I79_009791 – Cation-independent mannose-6-phosphate receptor in Cricetulus griseus

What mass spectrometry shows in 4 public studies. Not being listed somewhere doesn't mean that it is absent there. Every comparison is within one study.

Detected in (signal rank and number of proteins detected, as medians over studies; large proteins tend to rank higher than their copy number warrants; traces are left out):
- CHO-K1GS cells | rank 300 of 4700 (1 study)
- CHO-K1 cells | rank 720 of 4400 (3 studies, 500 to 1700)

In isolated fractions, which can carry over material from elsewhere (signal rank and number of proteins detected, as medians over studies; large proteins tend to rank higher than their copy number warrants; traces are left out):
- CHO cells, subcellular fractions pooled | rank 210 of 4600 (1 study)